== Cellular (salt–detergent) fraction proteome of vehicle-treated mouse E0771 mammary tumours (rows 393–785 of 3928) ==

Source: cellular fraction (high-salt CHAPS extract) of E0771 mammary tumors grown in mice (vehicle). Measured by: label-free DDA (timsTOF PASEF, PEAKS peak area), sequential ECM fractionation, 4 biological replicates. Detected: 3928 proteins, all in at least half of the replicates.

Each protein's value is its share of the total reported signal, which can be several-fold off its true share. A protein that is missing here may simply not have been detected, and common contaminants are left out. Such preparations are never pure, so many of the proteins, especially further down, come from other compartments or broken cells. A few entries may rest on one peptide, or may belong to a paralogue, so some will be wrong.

gene	protein name	amount (%)	known location
Flii	Protein flightless-1 homolog	0.051	nucleus and cytoplasm
Atp6v1a	V-type proton ATPase catalytic subunit A	0.051	cytoplasm and cytosol
Cstb	Cystatin-B	0.051	cytoplasm
Rab5c	Ras-related protein Rab-5C	0.051	cell membrane and early endosome membrane
Aars1	Alanine--tRNA ligase, cytoplasmic	0.05	cytoplasm and nucleus
Rtcb	RNA-splicing ligase RtcB homolog	0.05	nucleus and cytoplasm
Dlat	Dihydrolipoyllysine-residue acetyltransferase component of pyruvate dehydrogenase complex, mitochondrial	0.05	mitochondrion
Septin9	Septin-9	0.05	cytoplasm and cytoskeleton
Psma3	Proteasome subunit alpha type-3	0.05	cytoplasm and nucleus
Tars1	Threonine--tRNA ligase 1, cytoplasmic	0.05	cytoplasm
Vps35	Vacuolar protein sorting-associated protein 35	0.05	cytoplasm and membrane
Gpd2	Glycerol-3-phosphate dehydrogenase, mitochondrial	0.05	mitochondrion
Acly	ATP-citrate synthase	0.049	cytoplasm and cytosol
Hadhb	Trifunctional enzyme subunit beta, mitochondrial	0.049	mitochondrion and endoplasmic reticulum
Ssb	Lupus La protein homolog	0.049	nucleus
Txn	Thioredoxin	0.049	nucleus and cytoplasm
Got1	Aspartate aminotransferase, cytoplasmic	0.049	cytoplasm
Rpl30	Large ribosomal subunit protein eL30	0.049	cytoplasm
Rps21	Small ribosomal subunit protein eS21	0.049	cytoplasm and cytosol
S100a6	Protein S100-A6	0.049	nucleus and cytoplasm
Prmt1	Protein arginine N-methyltransferase 1	0.049	nucleus and nucleoplasm
Nid1	Nidogen-1	0.049	secreted and extracellular space
Ddx39b	Spliceosome RNA helicase Ddx39b	0.048	nucleus and cytoplasm
Ppid	Peptidyl-prolyl cis-trans isomerase D	0.048	cytoplasm and nucleus
Lmnb1	Lamin-B1	0.048	nucleus
Tpt1	Translationally-controlled tumor protein	0.048	cytoplasm
Rpl27a	Large ribosomal subunit protein uL15	0.048	cytoplasm
Snx9	Sorting nexin-9	0.047	cytoplasmic vesicle membrane and cell membrane
Rpl32	Large ribosomal subunit protein eL32	0.047	cytoplasm
S100a8	Protein S100-A8	0.047	secreted and cytoplasm
Rps5	Small ribosomal subunit protein uS7	0.047	cytoplasm and nucleus
Hsd17b4	Peroxisomal multifunctional enzyme type 2	0.047	peroxisome
Capn1	Calpain-1 catalytic subunit	0.047	cytoplasm and cell membrane
Fdps	Farnesyl pyrophosphate synthase	0.047	cytoplasm
Macroh2a1	Core histone macro-H2A.1	0.047	nucleus and chromosome
Mcm4	DNA replication licensing factor MCM4	0.047	nucleus and chromosome
Nceh1	Neutral cholesterol ester hydrolase 1	0.047	cell membrane and microsome
Mat2a	S-adenosylmethionine synthase isoform type-2	0.047	
H1-3	Histone H1.3	0.046	nucleus and chromosome
Eif3h	Eukaryotic translation initiation factor 3 subunit H	0.046	cytoplasm
Anxa11	Annexin A11	0.046	cytoplasm and melanosome
Gmps	GMP synthase [glutamine-hydrolyzing]	0.046	cytoplasm and cytosol
Psme1	Proteasome activator complex subunit 1	0.046	
Psmd3	26S proteasome non-ATPase regulatory subunit 3	0.046	
Arhgdib	Rho GDP-dissociation inhibitor 2	0.046	cytoplasm and cytosol
Ctsd	Cathepsin D	0.046	lysosome and melanosome
Psat1	Phosphoserine aminotransferase	0.045	
Hsd17b12	Very-long-chain 3-oxoacyl-CoA reductase	0.045	endoplasmic reticulum
Mcm5	DNA replication licensing factor MCM5	0.045	nucleus and chromosome
Trap1	Heat shock protein 75 kDa, mitochondrial	0.045	mitochondrion
Dld	Dihydrolipoyl dehydrogenase, mitochondrial	0.045	mitochondrion and nucleus
Ddb1	DNA damage-binding protein 1	0.045	cytoplasm and nucleus
Sh3bgrl3	SH3 domain-binding glutamic acid-rich-like protein 3	0.045	cytoplasm and cytosol
Cndp2	Cytosolic non-specific dipeptidase	0.045	cytoplasm
Map1b	Microtubule-associated protein 1B	0.045	cytoplasm and cytoskeleton
Nme1	Nucleoside diphosphate kinase A	0.045	cytoplasm and nucleus
Atp5f1c	ATP synthase F(1) complex subunit gamma, mitochondrial	0.045	mitochondrion
Slc25a24	Mitochondrial adenyl nucleotide antiporter SLC25A24	0.045	mitochondrion
Psmd6	26S proteasome non-ATPase regulatory subunit 6	0.045	
Capza1	F-actin-capping protein subunit alpha-1	0.044	cytoplasm and cytoskeleton
Acadl	Long-chain specific acyl-CoA dehydrogenase, mitochondrial	0.044	mitochondrion
Plin3	Perilipin-3	0.044	lipid droplet and endosome membrane
Nsun2	RNA cytosine C(5)-methyltransferase NSUN2	0.044	nucleus and nucleolus
Slc3a2	Amino acid transporter heavy chain SLC3A2	0.044	apical cell membrane and cell membrane
Wars1	Tryptophan--tRNA ligase, cytoplasmic	0.044	cytoplasm
Septin7	Septin-7	0.043	cytoplasm and chromosome
Dstn	Destrin	0.043	
Ptgs1	Prostaglandin G/H synthase 1	0.043	microsome membrane and endoplasmic reticulum
Pygb	Glycogen phosphorylase, brain form	0.043	
Sptbn1	Spectrin beta chain, non-erythrocytic 1	0.043	cytoplasm and cytoskeleton
Atp1a1	Sodium/potassium-transporting ATPase subunit alpha-1	0.042	cell membrane and basolateral cell membrane
Hsd17b10	3-hydroxyacyl-CoA dehydrogenase type-2	0.042	mitochondrion
Eif6	Eukaryotic translation initiation factor 6	0.042	cytoplasm and nucleus
Rpl28	Large ribosomal subunit protein eL28	0.042	cytoplasm
Pxdn	Peroxidasin homolog	0.042	secreted and extracellular space
Cpne1	Copine-1	0.042	nucleus and cytoplasm
Tpm4	Tropomyosin alpha-4 chain	0.042	cytoplasm and cytoskeleton
Pdha1	Pyruvate dehydrogenase E1 component subunit alpha, somatic form, mitochondrial	0.042	mitochondrion
Anp32e	Acidic leucine-rich nuclear phosphoprotein 32 family member E	0.042	cytoplasm and nucleus
Erap1	Endoplasmic reticulum aminopeptidase 1	0.042	endoplasmic reticulum
Rps13	Small ribosomal subunit protein uS15	0.042	cytoplasm and nucleus
Upf1	Regulator of nonsense transcripts 1	0.042	cytoplasm and p-body
Ptges3	Prostaglandin E synthase 3	0.041	cytoplasm
Rpl18a	Large ribosomal subunit protein eL20	0.041	cytoplasm
Cops4	COP9 signalosome complex subunit 4	0.041	cytoplasm and nucleus
Psmc4	26S proteasome regulatory subunit 6B	0.041	cytoplasm and nucleus
Apex1	DNA repair nuclease/redox regulator APEX1	0.041	nucleus and nucleolus
Sptan1	Spectrin alpha chain, non-erythrocytic 1	0.041	cytoplasm and cytoskeleton
Ddx1	ATP-dependent RNA helicase DDX1	0.041	nucleus and cytoplasm
Eea1	Early endosome antigen 1	0.041	cytoplasm and early endosome membrane
Rac1	Ras-related C3 botulinum toxin substrate 1	0.041	cell membrane and melanosome
Eif5a	Eukaryotic translation initiation factor 5A-1	0.041	cytoplasm and nucleus
Psmc1	26S proteasome regulatory subunit 4	0.04	cytoplasm and nucleus
Plod1	Procollagen-lysine,2-oxoglutarate 5-dioxygenase 1	0.04	rough endoplasmic reticulum membrane
Sec23a	Protein transport protein Sec23A	0.04	cytoplasmic vesicle and copii-coated vesicle membrane
Qars1	Glutamine--tRNA ligase	0.04	cytoplasm and cytosol
Yars1	Tyrosine--tRNA ligase, cytoplasmic	0.04	cytoplasm and nucleus
Slc25a13	Electrogenic aspartate/glutamate antiporter SLC25A13, mitochondrial	0.04	mitochondrion
Arcn1	Coatomer subunit delta	0.04	cytoplasm and Golgi
Rangap1	Ran GTPase-activating protein 1	0.04	cytoplasm and nucleus
Rab2a	Ras-related protein Rab-2A	0.04	endoplasmic reticulum and melanosome
Ywhab	14-3-3 protein beta/alpha	0.04	cytoplasm and melanosome
Ttll12	Tubulin--tyrosine ligase-like protein 12	0.039	cytoplasm and midbody
Mogs	Mannosyl-oligosaccharide glucosidase	0.039	endoplasmic reticulum
Mcm2	DNA replication licensing factor MCM2	0.039	nucleus and chromosome
Anxa7	Annexin A7	0.039	
Rps10	Small ribosomal subunit protein eS10	0.039	cytoplasm and nucleus
Txnl1	Thioredoxin-like protein 1	0.039	cytoplasm and nucleus
Ankfy1	Rabankyrin-5	0.039	cytoplasm and endosome membrane
Elavl1	ELAV-like protein 1	0.039	cytoplasm and nucleus
Psma2	Proteasome subunit alpha type-2	0.039	cytoplasm and nucleus
Niban2	Protein Niban 2	0.039	cytoplasm and cytosol
Myo1c	Unconventional myosin-Ic	0.039	cytoplasm and nucleus
Sf3a1	Splicing factor 3A subunit 1	0.038	nucleus
Tardbp	TAR DNA-binding protein 43	0.038	nucleus and cytoplasm
Col18a1	Collagen alpha-1(XVIII) chain	0.038	secreted and extracellular space
Twf1	Twinfilin-1	0.038	cytoplasm and cytoskeleton
Cmpk2	UMP-CMP kinase 2, mitochondrial	0.038	mitochondrion
Sf3b1	Splicing factor 3B subunit 1	0.038	nucleus
Rab1b	Ras-related protein Rab-1B	0.038	cytoplasm and membrane
Ca3	Carbonic anhydrase 3	0.038	cytoplasm
Gspt1	Eukaryotic peptide chain release factor GTP-binding subunit ERF3A	0.038	
Atp5pb	ATP synthase peripheral stalk subunit b, mitochondrial	0.038	mitochondrion
Adh5	Alcohol dehydrogenase class-3	0.038	cytoplasm
Srsf3	Serine/arginine-rich splicing factor 3	0.038	nucleus and cytoplasm
Plod3	Multifunctional procollagen lysine hydroxylase and glycosyltransferase LH3	0.038	rough endoplasmic reticulum and endoplasmic reticulum
Acads	Short-chain specific acyl-CoA dehydrogenase, mitochondrial	0.037	mitochondrion
Psmb2	Proteasome subunit beta type-2	0.037	cytoplasm and nucleus
Srm	Spermidine synthase	0.037	
Eif3d	Eukaryotic translation initiation factor 3 subunit D	0.037	cytoplasm
Stip1	Stress-induced-phosphoprotein 1	0.037	cytoplasm and nucleus
Prkcsh	Glucosidase 2 subunit beta	0.037	endoplasmic reticulum
Oxct1	Succinyl-CoA:3-ketoacid coenzyme A transferase 1, mitochondrial	0.037	mitochondrion
H1-5	Histone H1.5	0.037	nucleus and chromosome
Psmb8	Proteasome subunit beta type-8	0.037	cytoplasm and nucleus
Anp32a	Acidic leucine-rich nuclear phosphoprotein 32 family member A	0.037	nucleus and cytoplasm
Eif3e	Eukaryotic translation initiation factor 3 subunit E	0.037	cytoplasm and nucleus
Umps	Uridine 5'-monophosphate synthase	0.037	
Acaa2	3-ketoacyl-CoA thiolase, mitochondrial	0.036	mitochondrion
Fah	Fumarylacetoacetase	0.036	
Pls3	Plastin-3	0.036	cytoplasm
Mapre1	Microtubule-associated protein RP/EB family member 1	0.036	cytoplasm and cytoskeleton
Eif3i	Eukaryotic translation initiation factor 3 subunit I	0.036	cytoplasm
Psmb4	Proteasome subunit beta type-4	0.036	cytoplasm and nucleus
Ola1	Obg-like ATPase 1	0.036	cytoplasm and nucleus
Vapa	Vesicle-associated membrane protein-associated protein A	0.036	endoplasmic reticulum and cell membrane
Trim28	Transcription intermediary factor 1-beta	0.036	nucleus
H1-2	Histone H1.2	0.036	nucleus and chromosome
Ywhaq	14-3-3 protein theta	0.035	cytoplasm
Snx2	Sorting nexin-2	0.035	early endosome membrane and cell projection
Smc3	Structural maintenance of chromosomes protein 3	0.035	nucleus and chromosome
Hint1	Adenosine 5'-monophosphoramidase HINT1	0.035	cytoplasm and nucleus
Rpl26	Large ribosomal subunit protein uL24	0.035	cytoplasm
Iars1	Isoleucine--tRNA ligase, cytoplasmic	0.035	cytoplasm and cytosol
Ddx17	Probable ATP-dependent RNA helicase DDX17	0.035	nucleus and nucleolus
Idh3a	Isocitrate dehydrogenase [NAD] subunit alpha, mitochondrial	0.035	mitochondrion
Tapbp	Tapasin	0.035	endoplasmic reticulum
Thop1	Thimet oligopeptidase	0.035	cytoplasm
Rcc1	Regulator of chromosome condensation	0.035	nucleus and chromosome
Snrpf	Small nuclear ribonucleoprotein F	0.035	cytoplasm and cytosol
Rplp1	Large ribosomal subunit protein P1	0.035	
Nop2	28S rRNA (cytosine-C(5))-methyltransferase	0.035	nucleus and nucleolus
Rbm3	RNA-binding protein 3	0.034	nucleus and cytoplasm
Ilk	Scaffold protein ILK	0.034	cell junction and focal adhesion
Copg1	Coatomer subunit gamma-1	0.034	cytoplasm and cytosol
Lman1	Protein ERGIC-53	0.034	endoplasmic reticulum and Golgi
Eif2a	Eukaryotic translation initiation factor 2A	0.034	
Oat	Ornithine aminotransferase, mitochondrial	0.034	mitochondrion
Aco1	Cytoplasmic aconitate hydratase	0.034	cytoplasm and cytosol
Eif3f	Eukaryotic translation initiation factor 3 subunit F	0.034	cytoplasm
Sec23b	Protein transport protein Sec23B	0.034	cytoplasmic vesicle and copii-coated vesicle membrane
Kpna2	Importin subunit alpha-1	0.034	cytoplasm and nucleus
Prdx4	Peroxiredoxin-4	0.034	cytoplasm and endoplasmic reticulum
Lamb1	Laminin subunit beta-1	0.034	secreted and extracellular space
Lgals3bp	Galectin-3-binding protein	0.034	secreted and extracellular space
Gnb1	Guanine nucleotide-binding protein G(I)/G(S)/G(T) subunit beta-1	0.034	
Uso1	General vesicular transport factor p115	0.034	cytoplasm and cytosol
Niban1	Protein Niban 1	0.033	cytoplasm and membrane
Sgpl1	Sphingosine-1-phosphate lyase 1	0.033	endoplasmic reticulum
Lonp1	Lon protease homolog, mitochondrial	0.033	mitochondrion
Rpl35	Large ribosomal subunit protein uL29	0.033	cytoplasm
Igf2bp2	Insulin-like growth factor 2 mRNA-binding protein 2	0.033	nucleus and cytoplasm
Nsf	Vesicle-fusing ATPase	0.032	cytoplasm
Ehd2	EH domain-containing protein 2	0.032	cell membrane and membrane
Mcm6	DNA replication licensing factor MCM6	0.032	nucleus and chromosome
Lama5	Laminin subunit alpha-5	0.032	secreted and extracellular space
Ahsa1	Activator of 90 kDa heat shock protein ATPase homolog 1	0.032	cytoplasm and cytosol
Smc1a	Structural maintenance of chromosomes protein 1A	0.032	nucleus and chromosome
Aimp1	Aminoacyl tRNA synthase complex-interacting multifunctional protein 1	0.032	nucleus and cytoplasm
Psmd4	26S proteasome non-ATPase regulatory subunit 4	0.032	
Ppp2r1b	Serine/threonine-protein phosphatase 2A 65 kDa regulatory subunit A beta isoform	0.032	
Anxa3	Annexin A3	0.032	
Uap1l1	UDP-N-acetylhexosamine pyrophosphorylase-like protein 1	0.032	
Puf60	Poly(U)-binding-splicing factor PUF60	0.032	nucleus
Crip1	Cysteine-rich protein 1	0.032	
Dkc1	H/ACA ribonucleoprotein complex subunit DKC1	0.031	nucleus and nucleolus
Colgalt1	Procollagen galactosyltransferase 1	0.031	endoplasmic reticulum
Chil3	Chitinase-like protein 3	0.031	secreted and rough endoplasmic reticulum lumen
Pitrm1	Presequence protease, mitochondrial	0.031	mitochondrion
Acot9	Acyl-coenzyme A thioesterase 9, mitochondrial	0.031	mitochondrion
Dpp3	Dipeptidyl peptidase 3	0.031	cytoplasm and cytosol
Otub1	Ubiquitin thioesterase OTUB1	0.031	cytoplasm
Suclg1	Succinate--CoA ligase [ADP/GDP-forming] subunit alpha, mitochondrial	0.031	mitochondrion
Rigi	Antiviral innate immune response receptor RIG-I	0.031	cytoplasm and cell projection
Eif4a3	Eukaryotic initiation factor 4A-III	0.031	nucleus and cytoplasm
Ubr4	E3 ubiquitin-protein ligase UBR4	0.031	cytoplasm and cytoskeleton
Ptbp3	Polypyrimidine tract-binding protein 3	0.03	
Parp1	Poly [ADP-ribose] polymerase 1	0.03	chromosome and nucleus
Uqcrc2	Cytochrome b-c1 complex subunit 2, mitochondrial	0.03	mitochondrion
Dnpep	Aspartyl aminopeptidase	0.03	cytoplasm
Coro1a	Coronin-1A	0.03	cytoplasm and cytoskeleton
Hadh	Hydroxyacyl-coenzyme A dehydrogenase, mitochondrial	0.03	mitochondrion and nucleus
Ifit1	Antiviral innate immune response effector IFIT1	0.03	cytoplasm
Mars1	Methionine--tRNA ligase, cytoplasmic	0.03	cytoplasm and cytosol
Lamc1	Laminin subunit gamma-1	0.03	secreted and extracellular space
Fgb	Fibrinogen beta chain	0.03	secreted
Tfrc	Transferrin receptor protein 1	0.03	cell membrane and melanosome
Dynll1	Dynein light chain 1, cytoplasmic	0.03	cytoplasm and cytoskeleton
Qdpr	Dihydropteridine reductase	0.03	
Hnrnpd	Heterogeneous nuclear ribonucleoprotein D0	0.03	nucleus and cytoplasm
Psmd7	26S proteasome non-ATPase regulatory subunit 7	0.03	
Rab10	Ras-related protein Rab-10	0.03	cytoplasmic vesicle membrane and Golgi
Srsf1	Serine/arginine-rich splicing factor 1	0.029	cytoplasm and nucleus
Nutf2	Nuclear transport factor 2	0.029	cytoplasm and cytosol
Tomm22	Mitochondrial import receptor subunit TOM22 homolog	0.029	mitochondrion
Gnai2	Guanine nucleotide-binding protein G(i) subunit alpha-2	0.029	cytoplasm and cytoskeleton
Nans	N-acetylneuraminate-9-phosphate synthase	0.029	cytoplasm
Snx6	Sorting nexin-6	0.029	early endosome membrane and cytoplasmic vesicle
U2af2	Splicing factor U2AF 65 kDa subunit	0.029	nucleus
Ssrp1	FACT complex subunit SSRP1	0.029	nucleus and chromosome
Aimp2	Aminoacyl tRNA synthase complex-interacting multifunctional protein 2	0.029	cytoplasm and cytosol
Pafah1b1	Platelet-activating factor acetylhydrolase IB subunit beta	0.029	cytoplasm and cytoskeleton
Numa1	Nuclear mitotic apparatus protein 1	0.029	nucleus and nucleoplasm
Lnpep	Leucyl-cystinyl aminopeptidase	0.029	cell membrane and endomembrane system
Prkar1a	cAMP-dependent protein kinase type I-alpha regulatory subunit	0.029	cell membrane
Ehd4	EH domain-containing protein 4	0.029	early endosome membrane and recycling endosome membrane
Hmgb2	High mobility group protein B2	0.029	nucleus and chromosome
Rps19	Small ribosomal subunit protein eS19	0.029	cytoplasm and nucleus
Cdk1	Cyclin-dependent kinase 1	0.029	nucleus and cytoplasm
Rpl13a	Large ribosomal subunit protein uL13	0.029	cytoplasm
Blvrb	Flavin reductase (NADPH)	0.028	cytoplasm
Eif4g1	Eukaryotic translation initiation factor 4 gamma 1	0.028	cytoplasm and nucleus
Fkbp10	Peptidyl-prolyl cis-trans isomerase FKBP10	0.028	endoplasmic reticulum
Col6a2	Collagen alpha-2(VI) chain	0.028	secreted and extracellular space
Usp14	Ubiquitin carboxyl-terminal hydrolase 14	0.028	cytoplasm and cell membrane
Gcat	2-amino-3-ketobutyrate coenzyme A ligase, mitochondrial	0.028	mitochondrion and nucleus
Ssr4	Translocon-associated protein subunit delta	0.028	endoplasmic reticulum
Tap2	Antigen peptide transporter 2	0.028	endoplasmic reticulum
Hars1	Histidine--tRNA ligase, cytoplasmic	0.028	cytoplasm
Snu13	NHP2-like protein 1	0.028	nucleus and nucleolus
Crip2	Cysteine-rich protein 2	0.028	
Acat2	Acetyl-CoA acetyltransferase, cytosolic	0.028	cytoplasm and cytosol
Matr3	Matrin-3	0.028	nucleus
Ndufs1	NADH-ubiquinone oxidoreductase 75 kDa subunit, mitochondrial	0.028	mitochondrion
Eef1b	Elongation factor 1-beta	0.028	
Arpc5	Actin-related protein 2/3 complex subunit 5	0.027	cytoplasm and cytoskeleton
Rpl27	Large ribosomal subunit protein eL27	0.027	cytoplasm and cytosol
Flot2	Flotillin-2	0.027	cell membrane and membrane
Farsa	Phenylalanine--tRNA ligase alpha subunit	0.027	cytoplasm
Tap1	Antigen peptide transporter 1	0.027	endoplasmic reticulum
Hprt1	Hypoxanthine-guanine phosphoribosyltransferase	0.027	cytoplasm
Blmh	Bleomycin hydrolase	0.027	cytoplasm and cytoplasmic granule
Eif5b	Eukaryotic translation initiation factor 5B	0.027	cytoplasm
Eif2s3x	Eukaryotic translation initiation factor 2 subunit 3, X-linked	0.027	cytoplasm and cytosol
Hmga2	High mobility group protein HMGI-C	0.027	nucleus
Rpl23a	Large ribosomal subunit protein uL23	0.027	cytoplasm and nucleus
Mapk3	Mitogen-activated protein kinase 3	0.027	cytoplasm and nucleus
Lamp2	Lysosome-associated membrane glycoprotein 2	0.027	lysosome and endosome membrane
Psap	Prosaposin	0.027	secreted and lysosome
Grhpr	Glyoxylate reductase/hydroxypyruvate reductase	0.027	
Npepps	Puromycin-sensitive aminopeptidase	0.027	cytoplasm and cytosol
Rpl31	Large ribosomal subunit protein eL31	0.027	cytoplasm
Naa15	N-alpha-acetyltransferase 15, NatA auxiliary subunit	0.027	cytoplasm and nucleus
Hnrnpc	Heterogeneous nuclear ribonucleoproteins C1/C2	0.027	nucleus
Upp1	Uridine phosphorylase 1	0.026	
Mapk1	Mitogen-activated protein kinase 1	0.026	cytoplasm and cytoskeleton
Septin11	Septin-11	0.026	cytoplasm and cytoskeleton
Iars2	Isoleucine--tRNA ligase, mitochondrial	0.026	mitochondrion
Etf1	Eukaryotic peptide chain release factor subunit 1	0.026	cytoplasm
Slc25a12	Electrogenic aspartate/glutamate antiporter SLC25A12, mitochondrial	0.026	mitochondrion
Ddx18	ATP-dependent RNA helicase DDX18	0.026	nucleus and nucleolus
Eci1	Enoyl-CoA delta isomerase 1, mitochondrial	0.026	mitochondrion
Fgg	Fibrinogen gamma chain	0.026	secreted
Usp9x	Ubiquitin carboxyl-terminal hydrolase 9X	0.026	cytoplasm and cytosol
Txnrd1	Thioredoxin reductase 1, cytoplasmic	0.026	cytoplasm
Kif5b	Kinesin-1 heavy chain	0.026	cytoplasm and cytoskeleton
Gbp2	Guanylate-binding protein 2	0.026	cytoplasmic vesicle membrane and Golgi
Ecpas	Proteasome adapter and scaffold protein ECM29	0.026	endoplasmic reticulum and endosome
Pycr2	Pyrroline-5-carboxylate reductase 2	0.025	cytoplasm and mitochondrion
Rps23	Small ribosomal subunit protein uS12	0.025	cytoplasm and cytosol
Ddx39a	ATP-dependent RNA helicase DDX39A	0.025	nucleus and cytoplasm
Maoa	Amine oxidase [flavin-containing] A	0.025	mitochondrion
Lrrc59	Leucine-rich repeat-containing protein 59	0.025	microsome membrane and endoplasmic reticulum
Ipo9	Importin-9	0.025	cytoplasm and nucleus
Blvra	Biliverdin reductase A	0.025	cytoplasm and cytosol
Itgam	Integrin alpha-M	0.025	cell membrane and membrane raft
Rps15	Small ribosomal subunit protein uS19	0.025	cytoplasm
Rpn2	Dolichyl-diphosphooligosaccharide--protein glycosyltransferase subunit 2	0.025	endoplasmic reticulum
Atp5pd	ATP synthase peripheral stalk subunit d, mitochondrial	0.025	mitochondrion
Tpr	Nucleoprotein TPR	0.025	nucleus and nuclear pore complex
Eloc	Elongin-C	0.025	nucleus
Pgls	6-phosphogluconolactonase	0.025	cytoplasm
Ifi204	Interferon-activable protein 204	0.025	nucleus and nucleolus
Psmd12	26S proteasome non-ATPase regulatory subunit 12	0.025	
Bub3	Mitotic checkpoint protein BUB3	0.025	nucleus and chromosome
Pck2	Phosphoenolpyruvate carboxykinase [GTP], mitochondrial	0.025	mitochondrion
Khsrp	Far upstream element-binding protein 2	0.025	nucleus and cytoplasm
Esyt2	Extended synaptotagmin-2	0.025	cell membrane and endoplasmic reticulum
Top1	DNA topoisomerase 1	0.025	nucleus and nucleolus
Nudc	Nuclear migration protein nudC	0.025	cytoplasm and cytoskeleton
Pgm2	Phosphopentomutase	0.024	cytoplasm and cytosol
Cox4i1	Cytochrome c oxidase subunit 4 isoform 1, mitochondrial	0.024	mitochondrion
Atp5f1d	ATP synthase F(1) complex subunit delta, mitochondrial	0.024	mitochondrion
Hnrnpll	Heterogeneous nuclear ribonucleoprotein L-like	0.024	
Casp3	Caspase-3	0.024	cytoplasm
Hk2	Hexokinase-2	0.024	mitochondrion and cytoplasm
Set	Protein SET	0.024	cytoplasm and cytosol
Snrpe	Small nuclear ribonucleoprotein E	0.024	cytoplasm and cytosol
Mrc1	Macrophage mannose receptor 1	0.024	endosome membrane and cell membrane
Scfd1	Sec1 family domain-containing protein 1	0.024	cytoplasm and endoplasmic reticulum
Nsdhl	Sterol-4-alpha-carboxylate 3-dehydrogenase, decarboxylating	0.024	endoplasmic reticulum and lipid droplet
Rpl38	Large ribosomal subunit protein eL38	0.024	cytoplasm
Srpra	Signal recognition particle receptor subunit alpha	0.024	endoplasmic reticulum
Memo1	Protein MEMO1	0.023	
Gnb2	Guanine nucleotide-binding protein G(I)/G(S)/G(T) subunit beta-2	0.023	cytoplasm and perinuclear region
Nomo1	BOS complex subunit NOMO1	0.023	endoplasmic reticulum
Cav1	Caveolin-1	0.023	Golgi and cell membrane
Tsn	Translin	0.023	cytoplasm and nucleus
Picalm	Phosphatidylinositol-binding clathrin assembly protein	0.023	cell membrane and membrane
Mpo	Myeloperoxidase	0.023	lysosome
Rheb	GTP-binding protein Rheb	0.023	endomembrane system and lysosome
Cyfip1	Cytoplasmic FMR1-interacting protein 1	0.023	cytoplasm and perinuclear region
Nedd4	E3 ubiquitin-protein ligase NEDD4	0.023	cytoplasm and nucleus
Ilf2	Interleukin enhancer-binding factor 2	0.023	nucleus and nucleolus
Aifm1	Apoptosis-inducing factor 1, mitochondrial	0.023	mitochondrion and cytoplasm
Spr	Sepiapterin reductase	0.023	cytoplasm
Pak2	Serine/threonine-protein kinase PAK 2	0.023	cytoplasm and nucleus
Huwe1	E3 ubiquitin-protein ligase HUWE1	0.023	cytoplasm and nucleus
Rbm39	RNA-binding protein 39	0.023	nucleus
Grn	Progranulin	0.023	secreted and lysosome
Tbcd	Tubulin-specific chaperone D	0.023	cell junction and tight junction
Myg1	MYG1 exonuclease	0.023	nucleus and nucleoplasm
Cops3	COP9 signalosome complex subunit 3	0.023	cytoplasm and nucleus
Park7	Parkinson disease protein 7 homolog	0.023	cell membrane and cytoplasm
Trnt1	CCA tRNA nucleotidyltransferase 1, mitochondrial	0.023	mitochondrion and cytoplasm
Ube2n	Ubiquitin-conjugating enzyme E2 N	0.023	nucleus and cytoplasm
Mat2b	Methionine adenosyltransferase 2 subunit beta	0.022	
Rrbp1	Ribosome-binding protein 1	0.022	endoplasmic reticulum
Anpep	Aminopeptidase N	0.022	cell membrane
Supt16h	FACT complex subunit SPT16	0.022	nucleus and chromosome
Cul3	Cullin-3	0.022	nucleus and Golgi
Dazap1	DAZ-associated protein 1	0.022	cytoplasm and nucleus
Ap2m1	AP-2 complex subunit mu	0.022	cell membrane and membrane
Sri	Sorcin	0.022	cytoplasm and sarcoplasmic reticulum membrane
St13	Hsc70-interacting protein	0.022	cytoplasm
Tnpo1	Transportin-1	0.022	cytoplasm and nucleus
Pdlim1	PDZ and LIM domain protein 1	0.022	cytoplasm and cytoskeleton
Smarca5	SWI/SNF-related matrix-associated actin-dependent regulator of chromatin subfamily A member 5	0.022	nucleus and chromosome
Emb	Embigin	0.022	cell membrane and synapse
Selenof	Selenoprotein F	0.022	endoplasmic reticulum
Glg1	Golgi apparatus protein 1	0.022	cell membrane and Golgi
Itgb2	Integrin beta-2	0.022	cell membrane and membrane raft
Atp5mf	ATP synthase F(0) complex subunit f, mitochondrial	0.022	mitochondrion
Fkbp1a	Peptidyl-prolyl cis-trans isomerase FKBP1A	0.022	cytoplasm and cytosol
Smc4	Structural maintenance of chromosomes protein 4	0.022	nucleus and cytoplasm
Prdx3	Thioredoxin-dependent peroxide reductase, mitochondrial	0.022	mitochondrion and cytoplasm
Srp68	Signal recognition particle subunit SRP68	0.022	cytoplasm and nucleus
Cat	Catalase	0.022	peroxisome
Fabp5	Fatty acid-binding protein 5	0.022	cytoplasm and nucleus
Snrpn	Small nuclear ribonucleoprotein-associated protein N	0.021	nucleus
Cd44	CD44 antigen	0.021	cell membrane and cell projection
Caprin1	Caprin-1	0.021	cytoplasm and cytoplasmic ribonucleoprotein granule
Eif2s2	Eukaryotic translation initiation factor 2 subunit 2	0.021	cytoplasm and cytosol
Psmd13	26S proteasome non-ATPase regulatory subunit 13	0.021	
Ipo4	Importin-4	0.021	cytoplasm and nucleus
Serpina3k	Serine protease inhibitor A3K	0.021	secreted
Rbbp7	Histone-binding protein RBBP7	0.021	nucleus
Raly	RNA-binding protein Raly	0.021	nucleus
Cyrib	CYFIP-related Rac1 interactor B	0.021	membrane and mitochondrion
Etfb	Electron transfer flavoprotein subunit beta	0.021	mitochondrion
Ahsg	Alpha-2-HS-glycoprotein	0.021	secreted
Hnrnph2	Heterogeneous nuclear ribonucleoprotein H2	0.021	nucleus and nucleoplasm
Slc2a1	Solute carrier family 2, facilitated glucose transporter member 1	0.021	cell membrane and photoreceptor inner segment
Sugt1	Protein SGT1 homolog	0.021	cytoplasm and nucleus
Ctps1	CTP synthase 1	0.021	cytoplasm and cytosol
Echs1	Enoyl-CoA hydratase, mitochondrial	0.021	mitochondrion
Nsfl1c	NSFL1 cofactor p47	0.021	nucleus and Golgi
H2az1	Histone H2A.Z	0.021	nucleus and chromosome
Atp1b3	Sodium/potassium-transporting ATPase subunit beta-3	0.021	apical cell membrane and basolateral cell membrane
Tmx1	Thioredoxin-related transmembrane protein 1	0.021	endoplasmic reticulum and mitochondrion
Fga	Fibrinogen alpha chain	0.021	secreted
Mtpn	Myotrophin	0.021	cytoplasm and nucleus
Ube2l3	Ubiquitin-conjugating enzyme E2 L3	0.021	nucleus and cytoplasm